== KARS1 (Lysine--tRNA ligase), Equus caballus ==

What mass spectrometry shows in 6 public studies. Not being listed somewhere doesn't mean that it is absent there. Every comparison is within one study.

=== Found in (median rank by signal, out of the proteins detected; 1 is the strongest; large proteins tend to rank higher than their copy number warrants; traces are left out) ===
myofibroblasts  no. 420 of 3200 (1 study)
right atrium  no. 590 of 3000 (1 study)
left ventricle  no. 610 of 2700 (1 study)
endometrium  no. 670 of 2000 (1 study)
articular cartilage  no. 910 of 3000 (1 study)
common digital extensor tendon  no. 1200 of 3800 (1 study)
left atrium  no. 1000 of 2800 (2 studies, 650 to 1400)
superficial digital flexor tendon  no. 1400 of 4600 (1 study)
deep digital flexor tendon  no. 1300 of 3900 (1 study)